## At3g15810 (Protein LURP-one-related 12), Arabidopsis thaliana [Q9LVZ8]

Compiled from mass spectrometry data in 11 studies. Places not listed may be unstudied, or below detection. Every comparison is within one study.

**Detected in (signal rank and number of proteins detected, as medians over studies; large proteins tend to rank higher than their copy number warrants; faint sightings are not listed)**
  leaf epidermis (Arabidopsis thaliana with Fusarium graminearum); no. 2300 of 3600 (1 study)
  root; no. 3000 of 6200 (4 studies, 2700 to 5200)
  seedling; no. 3200 of 6100 (5 studies, 2800 to 3400)
  leaf epidermis; no. 2500 of 3700 (1 study)
  whole plant; no. 4900 of 7700 (2 studies, 3000 to 6800)

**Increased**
  nitrogen starvation vs control with nitrogen, in atg8 nine-gene mutant, in Arabidopsis thaliana plants: 1.9× (n=4)